Cecal metabolites in mice mono-colonized with Bacteroides thetaiotaomicron versus germ-free mice

Germ-free adult male Swiss Webster mice were colonized with a single strain of Bacteroides thetaiotaomicron, a common human gut bacterium with a broad capacity to break down dietary and host carbohydrates. After four weeks their cecal contents were compared with those of germ-free controls. Metabolites were measured by hydrophilic-interaction LC-MS in positive mode against a library of authentic standards.

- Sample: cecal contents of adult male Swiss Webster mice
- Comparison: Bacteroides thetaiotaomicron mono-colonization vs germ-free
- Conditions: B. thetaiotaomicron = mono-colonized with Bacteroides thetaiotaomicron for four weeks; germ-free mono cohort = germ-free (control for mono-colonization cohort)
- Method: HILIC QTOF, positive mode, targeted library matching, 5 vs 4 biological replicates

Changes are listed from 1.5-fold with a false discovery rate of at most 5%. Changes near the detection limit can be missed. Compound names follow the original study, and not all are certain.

Of 80 compounds tested, 12 were higher and 13 lower in “B. thetaiotaomicron” than in “germ-free mono cohort”.

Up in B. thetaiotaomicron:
metabolite	fold	same_direction_in	q
N-Methyl-aspartic acid	28×	5/5	2e-08
Riboflavin	11×	5/5	0.002
Ursocholic acid	6.3×	5/5	2e-05
Agmatine	5×	5/5	4e-06
Nicotinamide	4×	5/5	0.001
Biliverdin	3.1×	5/5	0.0002
Putrescine	2.8×	5/5	0.04
N,N-Dimethylglycine	2.2×	5/5	0.02
Taurocholic acid	2.1×	5/5	0.0001
Tauroursodeoxycholic acid	1.9×	5/5	0.02
Ornithine	1.8×	5/5	0.006
Choline	1.5×	5/5	0.02

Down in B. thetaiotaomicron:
compound	fold	same_direction_in	q
Raffinose	340×	5/5	5e-09
Lactose	180×	5/5	8e-06
Asparagine	14×	5/5	2e-06
Glucosamine	10×	5/5	2e-08
Thiamine	7.9×	5/5	0.006
5-Methylcytosine	6.2×	5/5	0.0007
Threonine	5.9×	5/5	0.0003
Guanosine	4.4×	5/5	2e-05
Glutamine	2.9×	5/5	0.0002
Serine	2.4×	5/5	0.002
Citrulline	2.4×	5/5	0.0001
Glycine	2.2×	5/5	0.002
Histidine	1.7×	5/5	0.01

The dietary sugars raffinose and lactose fall by more than a hundredfold, which fits this bacterium's ability to take up and degrade such carbohydrates. Riboflavin increases about tenfold. B. thetaiotaomicron can synthesize this vitamin.